== Cuticle collagen 12 (col-12) in Caenorhabditis elegans [P20630] ==

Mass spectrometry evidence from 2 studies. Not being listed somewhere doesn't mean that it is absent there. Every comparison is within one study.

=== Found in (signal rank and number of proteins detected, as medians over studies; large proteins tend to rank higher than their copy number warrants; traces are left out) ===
• young adult; #3000 of 5400 (1 study)

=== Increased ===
• whole daf-2(e1370) mutant Caenorhabditis elegans larvae | L3 larvae (exiting dauer) vs dauer larvae | quantified only in L3 larva (n=3)

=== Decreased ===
• 1-day-old adult Caenorhabditis elegans wild-type worms | cisplatin (300 ug/ml, 6 h) vs untreated | 2x (n=4)
• 1-day-old adult Caenorhabditis elegans sek-1 mutant worms | cisplatin (300 ug/ml, 6 h) vs untreated, in sek-1 mutants | 1.9x (n=4)